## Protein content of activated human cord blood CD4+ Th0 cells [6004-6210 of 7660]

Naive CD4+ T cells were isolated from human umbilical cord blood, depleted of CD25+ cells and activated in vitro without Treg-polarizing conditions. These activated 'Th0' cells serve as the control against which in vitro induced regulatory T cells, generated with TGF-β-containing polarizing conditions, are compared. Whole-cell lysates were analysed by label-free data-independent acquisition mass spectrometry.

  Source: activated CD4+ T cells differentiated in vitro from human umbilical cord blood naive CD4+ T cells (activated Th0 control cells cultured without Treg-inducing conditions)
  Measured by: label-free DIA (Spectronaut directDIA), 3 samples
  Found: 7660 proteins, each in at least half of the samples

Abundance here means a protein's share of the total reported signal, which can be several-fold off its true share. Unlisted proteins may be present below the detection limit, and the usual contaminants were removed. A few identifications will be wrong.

6004. CCDC6 – Coiled-coil domain-containing protein 6 [Q16204] | 2.5 ppm
6005. BAG4 – BAG family molecular chaperone regulator 4 [O95429] | 2.5 ppm
6006. DNM3 – Dynamin-3 [Q9UQ16] | 2.5 ppm
6007. BFAR – Bifunctional apoptosis regulator [Q9NZS9] | 2.5 ppm
6008. METTL1 – tRNA (guanine-N(7)-)-methyltransferase [Q9UBP6] | 2.5 ppm
6009. IPO11 – Importin-11 [Q9UI26] | 2.5 ppm
6010. ZNFX1 – NFX1-type zinc finger-containing protein 1 [Q9P2E3] | 2.5 ppm
6011. AIG1 – Androgen-induced gene 1 protein [Q9NVV5] | 2.5 ppm
6012. KMT2E – Inactive histone-lysine N-methyltransferase 2E [Q8IZD2] | 2.5 ppm
6013. SLC16A10 – Monocarboxylate transporter 10 [Q8TF71] | 2.5 ppm
6014. VAC14 – Protein VAC14 homolog [Q08AM6] | 2.5 ppm
6015. MAP3K20 – Mitogen-activated protein kinase kinase kinase 20 [Q9NYL2] | 2.5 ppm
6016. GPT2 – Alanine aminotransferase 2 [Q8TD30] | 2.5 ppm
6017. CEP63 – Centrosomal protein of 63 kDa [Q96MT8] | 2.5 ppm
6018. ACTBL2 – Beta-actin-like protein 2 [Q562R1] | 2.5 ppm
6019. SPIN4 – Spindlin-4 [Q56A73] | 2.5 ppm
6020. PRAG1 – Inactive tyrosine-protein kinase PRAG1 [Q86YV5] | 2.5 ppm
6021. TCAF1 – TRPM8 channel-associated factor 1 [Q9Y4C2] | 2.5 ppm
6022. ELOVL4 – Very long chain fatty acid elongase 4 [Q9GZR5] | 2.5 ppm
6023. ZNF654 – Zinc finger protein 654 [Q8IZM8] | 2.5 ppm
6024. DTNB – Dystrobrevin beta [O60941] | 2.5 ppm
6025. ANKRD28 – Serine/threonine-protein phosphatase 6 regulatory ankyrin repeat subunit A [O15084] | 2.5 ppm
6026. UBE2Z – Ubiquitin-conjugating enzyme E2 Z [Q9H832] | 2.5 ppm
6027. CSNK1G1 – Casein kinase I isoform gamma-1 [Q9HCP0] | 2.5 ppm
6028. TMEM143 – Transmembrane protein 143 [Q96AN5] | 2.5 ppm
6029. KCNK5 – Potassium channel subfamily K member 5 [O95279] | 2.5 ppm
6030. N4BP3 – NEDD4-binding protein 3 [O15049] | 2.5 ppm
6031. VPS53 – Vacuolar protein sorting-associated protein 53 homolog [Q5VIR6] | 2.5 ppm
6032. PITPNA – Phosphatidylinositol transfer protein alpha isoform [Q00169] | 2.5 ppm
6033. ANKRD52 – Serine/threonine-protein phosphatase 6 regulatory ankyrin repeat subunit C [Q8NB46] | 2.5 ppm
6034. PPP4R1 – Serine/threonine-protein phosphatase 4 regulatory subunit 1 [Q8TF05] | 2.5 ppm
6035. STK16 – Serine/threonine-protein kinase 16 [O75716] | 2.5 ppm
6036. NFIC – Nuclear factor 1 C-type [P08651] | 2.5 ppm
6037. CYB5R2 – NADH-cytochrome b5 reductase 2 [Q6BCY4] | 2.4 ppm
6038. ST7 – Suppressor of tumorigenicity 7 protein [Q9NRC1] | 2.4 ppm
6039. DCTD – Deoxycytidylate deaminase [P32321] | 2.4 ppm
6040. SS18 – Protein SSXT [Q15532] | 2.4 ppm
6041. FADD – FAS-associated death domain protein [Q13158] | 2.4 ppm
6042. TRIM14 – Tripartite motif-containing protein 14 [Q14142] | 2.4 ppm
6043. ARHGEF39 – Rho guanine nucleotide exchange factor 39 [Q8N4T4] | 2.4 ppm
6044. SRSF8 – Serine/arginine-rich splicing factor 8 [Q9BRL6] | 2.4 ppm
6045. CTNNA1 – Catenin alpha-1 [P35221] | 2.4 ppm
6046. DYNC1LI2 – Cytoplasmic dynein 1 light intermediate chain 2 [O43237] | 2.4 ppm
6047. MTBP – Mdm2-binding protein [Q96DY7] | 2.4 ppm
6048. MRPL51 – Large ribosomal subunit protein mL51 [Q4U2R6] | 2.4 ppm
6049. AP4M1 – AP-4 complex subunit mu-1 [O00189] | 2.4 ppm
6050. TRAV17 – T cell receptor alpha variable 17 [A0A0B4J275] | 2.4 ppm
6051. BNIP3 – BCL2/adenovirus E1B 19 kDa protein-interacting protein 3 [Q12983] | 2.4 ppm
6052. C3orf38 – Uncharacterized protein C3orf38 [Q5JPI3] | 2.4 ppm
6053. POLR3E – DNA-directed RNA polymerase III subunit RPC5 [Q9NVU0] | 2.4 ppm
6054. BOLA1 – BolA-like protein 1 [Q9Y3E2] | 2.4 ppm
6055. SLF1 – SMC5-SMC6 complex localization factor protein 1 [Q9BQI6] | 2.4 ppm
6056. GLS2 – Glutaminase liver isoform, mitochondrial [Q9UI32] | 2.4 ppm
6057. GMEB1 – Glucocorticoid modulatory element-binding protein 1 [Q9Y692] | 2.4 ppm
6058. ARID3A – AT-rich interactive domain-containing protein 3A [Q99856] | 2.4 ppm
6059. NOL4/NOL4L – Nucleolar protein 4 [O94818] | 2.4 ppm
6060. BROX – BRO1 domain-containing protein BROX [Q5VW32] | 2.4 ppm
6061. CSRP1 – Cysteine and glycine-rich protein 1 [P21291] | 2.4 ppm
6062. C11orf68 – UPF0696 protein C11orf68 [Q9H3H3] | 2.4 ppm
6063. PKN1 – Serine/threonine-protein kinase N1 [Q16512] | 2.4 ppm
6064. RNF138 – E3 ubiquitin-protein ligase RNF138 [Q8WVD3] | 2.4 ppm
6065. MIEN1 – Migration and invasion enhancer 1 [Q9BRT3] | 2.4 ppm
6066. TOX – Thymocyte selection-associated high mobility group box protein TOX [O94900] | 2.4 ppm
6067. RC3H1 – Roquin-1 [Q5TC82] | 2.4 ppm
6068. DIS3L2 – DIS3-like exonuclease 2 [Q8IYB7] | 2.4 ppm
6069. ARK2N – Protein ARK2N [Q96B23] | 2.4 ppm
6070. SHFL – Shiftless antiviral inhibitor of ribosomal frameshifting protein [Q9NUL5] | 2.4 ppm
6071. DDA1 – DET1- and DDB1-associated protein 1 [Q9BW61] | 2.4 ppm
6072. FRA10AC1 – Protein FRA10AC1 [Q70Z53] | 2.4 ppm
6073. ASMTL – Probable bifunctional dTTP/UTP pyrophosphatase/methyltransferase protein [O95671] | 2.4 ppm
6074. SPINT1 – Kunitz-type protease inhibitor 1 [O43278] | 2.4 ppm
6075. MUC19 – Mucin-19 [Q7Z5P9] | 2.4 ppm
6076. TCEAL4 – Transcription elongation factor A protein-like 4 [Q96EI5] | 2.4 ppm
6077. RNF181 – E3 ubiquitin-protein ligase RNF181 [Q9P0P0] | 2.4 ppm
6078. SLC35F2 – Solute carrier family 35 member F2 [Q8IXU6] | 2.4 ppm
6079. PIGN – GPI ethanolamine phosphate transferase 1 [O95427] | 2.4 ppm
6080. MIER2 – Mesoderm induction early response protein 2 [Q8N344] | 2.4 ppm
6081. BTN3A1 – Butyrophilin subfamily 3 member A1 [O00481] | 2.4 ppm
6082. SPC24 – Kinetochore protein Spc24 [Q8NBT2] | 2.4 ppm
6083. TBC1D31 – TBC1 domain family member 31 [Q96DN5] | 2.4 ppm
6084. HAUS3 – HAUS augmin-like complex subunit 3 [Q68CZ6] | 2.4 ppm
6085. RABGAP1L – Rab GTPase-activating protein 1-like [Q5R372] | 2.4 ppm
6086. EFCAB14 – EF-hand calcium-binding domain-containing protein 14 [O75071] | 2.4 ppm
6087. FASTK – Fas-activated serine/threonine kinase [Q14296] | 2.4 ppm
6088. KIAA0040 – Uncharacterized protein KIAA0040 [Q15053] | 2.4 ppm
6089. LIG4 – DNA ligase 4 [P49917] | 2.4 ppm
6090. CDK2AP1 – Cyclin-dependent kinase 2-associated protein 1 [O14519] | 2.4 ppm
6091. PRKAB1 – 5'-AMP-activated protein kinase subunit beta-1 [Q9Y478] | 2.4 ppm
6092. OSTM1 – Osteopetrosis-associated transmembrane protein 1 [Q86WC4] | 2.4 ppm
6093. TAF1B – TATA box-binding protein-associated factor RNA polymerase I subunit B [Q53T94] | 2.4 ppm
6094. QNG1 – Queuosine 5'-phosphate N-glycosylase/hydrolase [Q5T6V5] | 2.4 ppm
6095. NEK2 – Serine/threonine-protein kinase Nek2 [P51955] | 2.4 ppm
6096. MTIF3 – Translation initiation factor IF-3, mitochondrial [Q9H2K0] | 2.4 ppm
6097. NLRP2 – NACHT, LRR and PYD domains-containing protein 2 [Q9NX02] | 2.4 ppm
6098. PPFIBP1 – Liprin-beta-1 [Q86W92] | 2.4 ppm
6099. MAEA – E3 ubiquitin-protein transferase MAEA [Q7L5Y9] | 2.4 ppm
6100. MSTO1 – Protein misato homolog 1 [Q9BUK6] | 2.4 ppm
6101. VPS37A – Vacuolar protein sorting-associated protein 37A [Q8NEZ2] | 2.4 ppm
6102. TMEM101 – Transmembrane protein 101 [Q96IK0] | 2.4 ppm
6103. STXBP1 – Syntaxin-binding protein 1 [P61764] | 2.3 ppm
6104. HIF1A – Hypoxia-inducible factor 1-alpha [Q16665] | 2.3 ppm
6105. NAF1 – H/ACA ribonucleoprotein complex non-core subunit NAF1 [Q96HR8] | 2.3 ppm
6106. PCNX3 – Pecanex-like protein 3 [Q9H6A9] | 2.3 ppm
6107. PSMD10 – 26S proteasome non-ATPase regulatory subunit 10 [O75832] | 2.3 ppm
6108. NUBP1 – Cytosolic Fe-S cluster assembly factor NUBP1 [P53384] | 2.3 ppm
6109. CAMK1 – Calcium/calmodulin-dependent protein kinase type 1 [Q14012] | 2.3 ppm
6110. ZDHHC24 – Probable palmitoyltransferase ZDHHC24 [Q6UX98] | 2.3 ppm
6111. TEX30 – Testis-expressed protein 30 [Q5JUR7] | 2.3 ppm
6112. DCAF11 – DDB1- and CUL4-associated factor 11 [Q8TEB1] | 2.3 ppm
6113. PHYH – Phytanoyl-CoA dioxygenase, peroxisomal [O14832] | 2.3 ppm
6114. COPS7A – COP9 signalosome complex subunit 7a [Q9UBW8] | 2.3 ppm
6115. ATG3 – Ubiquitin-like-conjugating enzyme ATG3 [Q9NT62] | 2.3 ppm
6116. B4GALT5 – Beta-1,4-galactosyltransferase 5 [O43286] | 2.3 ppm
6117. SSNA1 – Microtubule nucleation factor SSNA1 [O43805] | 2.3 ppm
6118. USP32 – Ubiquitin carboxyl-terminal hydrolase 32 [Q8NFA0] | 2.3 ppm
6119. SLC35F6 – Solute carrier family 35 member F6 [Q8N357] | 2.3 ppm
6120. JUP – Junction plakoglobin [P14923] | 2.3 ppm
6121. REEP3 – Receptor expression-enhancing protein 3 [Q6NUK4] | 2.3 ppm
6122. LAIR1 – Leukocyte-associated immunoglobulin-like receptor 1 [Q6GTX8] | 2.3 ppm
6123. PTGER2 – Prostaglandin E2 receptor EP2 subtype [P43116] | 2.3 ppm
6124. SKAP2 – Src kinase-associated phosphoprotein 2 [O75563] | 2.3 ppm
6125. MTR – Methionine synthase [Q99707] | 2.3 ppm
6126. MUTYH – Adenine DNA glycosylase [Q9UIF7] | 2.3 ppm
6127. ATXN3 – Ataxin-3 [P54252] | 2.3 ppm
6128. NDEL1 – Nuclear distribution protein nudE-like 1 [Q9GZM8] | 2.3 ppm
6129. CRYBG1 – Beta/gamma crystallin domain-containing protein 1 [Q9Y4K1] | 2.3 ppm
6130. DTNBP1 – Dysbindin [Q96EV8] | 2.3 ppm
6131. THUMPD3 – tRNA (guanine(6)-N(2))-methyltransferase THUMP3 [Q9BV44] | 2.3 ppm
6132. COMMD8 – COMM domain-containing protein 8 [Q9NX08] | 2.3 ppm
6133. PORCN – Protein-serine O-palmitoleoyltransferase porcupine [Q9H237] | 2.3 ppm
6134. DDHD1 – Phospholipase DDHD1 [Q8NEL9] | 2.3 ppm
6135. UNK – RING finger protein unkempt homolog [Q9C0B0] | 2.3 ppm
6136. PPFIA1 – Liprin-alpha-1 [Q13136] | 2.3 ppm
6137. ZNF639 – Zinc finger protein 639 [Q9UID6] | 2.3 ppm
6138. FZD6 – Frizzled-6 [O60353] | 2.3 ppm
6139. GXYLT1 – Glucoside xylosyltransferase 1 [Q4G148] | 2.3 ppm
6140. TRMT2B – tRNA (uracil-5-)-methyltransferase homolog B [Q96GJ1] | 2.3 ppm
6141. BLOC1S4 – Biogenesis of lysosome-related organelles complex 1 subunit 4 [Q9NUP1] | 2.3 ppm
6142. MIGA2 – Mitoguardin 2 [Q7L4E1] | 2.3 ppm
6143. SP4 – Transcription factor Sp4 [Q02446] | 2.3 ppm
6144. PHF11 – PHD finger protein 11 [Q9UIL8] | 2.3 ppm
6145. RAD51C – DNA repair protein RAD51 homolog 3 [O43502] | 2.3 ppm
6146. SMTN – Smoothelin [P53814] | 2.3 ppm
6147. SPATS2L – SPATS2-like protein [Q9NUQ6] | 2.3 ppm
6148. C3 – Complement C3 [P01024] | 2.3 ppm
6149. TNIP2 – TNFAIP3-interacting protein 2 [Q8NFZ5] | 2.3 ppm
6150. XRCC3 – DNA repair protein XRCC3 [O43542] | 2.3 ppm
6151. PRKRIP1 – PRKR-interacting protein 1 [Q9H875] | 2.3 ppm
6152. CENATAC – Centrosomal AT-AC splicing factor [Q86UT8] | 2.3 ppm
6153. TRAV26-1 – T cell receptor alpha variable 26-1 [A0A087WT03] | 2.3 ppm
6154. DEPDC1B – DEP domain-containing protein 1B [Q8WUY9] | 2.3 ppm
6155. TGIF2 – Homeobox protein TGIF2 [Q9GZN2] | 2.3 ppm
6156. UBR1 – E3 ubiquitin-protein ligase UBR1 [Q8IWV7] | 2.3 ppm
6157. COP1 – E3 ubiquitin-protein ligase COP1 [Q8NHY2] | 2.3 ppm
6158. ATP23 – Mitochondrial inner membrane protease ATP23 homolog [Q9Y6H3] | 2.3 ppm
6159. TMEM115 – Transmembrane protein 115 [Q12893] | 2.3 ppm
6160. PPP6R2 – Serine/threonine-protein phosphatase 6 regulatory subunit 2 [O75170] | 2.3 ppm
6161. C22orf39 – Synaptic plasticity regulator PANTS [Q6P5X5] | 2.2 ppm
6162. ZNF121 – Zinc finger protein 121 [P58317] | 2.2 ppm
6163. CRTC3 – CREB-regulated transcription coactivator 3 [Q6UUV7] | 2.2 ppm
6164. ZKSCAN8 – Zinc finger protein with KRAB and SCAN domains 8 [Q15776] | 2.2 ppm
6165. METTL14 – N(6)-adenosine-methyltransferase non-catalytic subunit METTL14 [Q9HCE5] | 2.2 ppm
6166. CDKN2AIPNL – CDKN2AIP N-terminal-like protein [Q96HQ2] | 2.2 ppm
6167. TIPIN – TIMELESS-interacting protein [Q9BVW5] | 2.2 ppm
6168. MTRES1 – Mitochondrial transcription rescue factor 1 [Q9P0P8] | 2.2 ppm
6169. DIAPH3 – Protein diaphanous homolog 3 [Q9NSV4] | 2.2 ppm
6170. ANKMY2 – Ankyrin repeat and MYND domain-containing protein 2 [Q8IV38] | 2.2 ppm
6171. PPP1R12C – Protein phosphatase 1 regulatory subunit 12C [Q9BZL4] | 2.2 ppm
6172. FCMR – Immunoglobulin mu Fc receptor [O60667] | 2.2 ppm
6173. TRIM5 – Tripartite motif-containing protein 5 [Q9C035] | 2.2 ppm
6174. JRKL – Jerky protein homolog-like [Q9Y4A0] | 2.2 ppm
6175. RNASEH2B – Ribonuclease H2 subunit B [Q5TBB1] | 2.2 ppm
6176. HIF1AN – Hypoxia-inducible factor 1-alpha inhibitor [Q9NWT6] | 2.2 ppm
6177. RABEP2 – Rab GTPase-binding effector protein 2 [Q9H5N1] | 2.2 ppm
6178. PRPSAP1 – Phosphoribosyl pyrophosphate synthase-associated protein 1 [Q14558] | 2.2 ppm
6179. ARL3 – ADP-ribosylation factor-like protein 3 [P36405] | 2.2 ppm
6180. PPP1R2 – Protein phosphatase inhibitor 2 [P41236] | 2.2 ppm
6181. TBC1D22A – TBC1 domain family member 22A [Q8WUA7] | 2.2 ppm
6182. MAGEH1 – Melanoma-associated antigen H1 [Q9H213] | 2.2 ppm
6183. RICTOR – Rapamycin-insensitive companion of mTOR [Q6R327] | 2.2 ppm
6184. SPRYD3 – SPRY domain-containing protein 3 [Q8NCJ5] | 2.2 ppm
6185. PHC1 – Polyhomeotic-like protein 1 [P78364] | 2.2 ppm
6186. ADCK2 – Uncharacterized aarF domain-containing protein kinase 2 [Q7Z695] | 2.2 ppm
6187. MPZL3 – Myelin protein zero-like protein 3 [Q6UWV2] | 2.2 ppm
6188. CLEC16A – Protein CLEC16A [Q2KHT3] | 2.2 ppm
6189. GBA2 – Non-lysosomal glucosylceramidase [Q9HCG7] | 2.2 ppm
6190. TMEM181 – Transmembrane protein 181 [Q9P2C4] | 2.2 ppm
6191. ZNF710 – Zinc finger protein 710 [Q8N1W2] | 2.2 ppm
6192. UBN2 – Ubinuclein-2 [Q6ZU65] | 2.2 ppm
6193. RPAP2 – Putative RNA polymerase II subunit B1 CTD phosphatase RPAP2 [Q8IXW5] | 2.2 ppm
6194. TRBV18 – T cell receptor beta variable 18 [A0A087X0M5] | 2.2 ppm
6195. ABR – Active breakpoint cluster region-related protein [Q12979] | 2.2 ppm
6196. PDP2 – [Pyruvate dehydrogenase [acetyl-transferring]]-phosphatase 2, mitochondrial [Q9P2J9] | 2.2 ppm
6197. RPS6KA1 – Ribosomal protein S6 kinase alpha-1 [Q15418] | 2.2 ppm
6198. RNF11 – RING finger protein 11 [Q9Y3C5] | 2.2 ppm
6199. STK38 – Serine/threonine-protein kinase 38 [Q15208] | 2.2 ppm
6200. BDH2 – Dehydrogenase/reductase SDR family member 6 [Q9BUT1] | 2.2 ppm
6201. ATG12 – Ubiquitin-like protein ATG12 [O94817] | 2.2 ppm
6202. MEX3C – RNA-binding E3 ubiquitin-protein ligase MEX3C [Q5U5Q3] | 2.2 ppm
6203. BCL2L12 – Bcl-2-like protein 12 [Q9HB09] | 2.2 ppm
6204. PLEKHF2 – Pleckstrin homology domain-containing family F member 2 [Q9H8W4] | 2.2 ppm
6205. C18orf32 – UPF0729 protein C18orf32 [Q8TCD1] | 2.2 ppm
6206. UXT – Protein UXT [Q9UBK9] | 2.2 ppm
6207. RAB37 – Ras-related protein Rab-37 [Q96AX2] | 2.2 ppm
6208. GCFC2 – Intron Large complex component GCFC2 [P16383] | 2.2 ppm
6209. CLIC4 – Chloride intracellular channel protein 4 [Q9Y696] | 2.2 ppm
6210. SLC26A2 – Sulfate transporter [P50443] | 2.2 ppm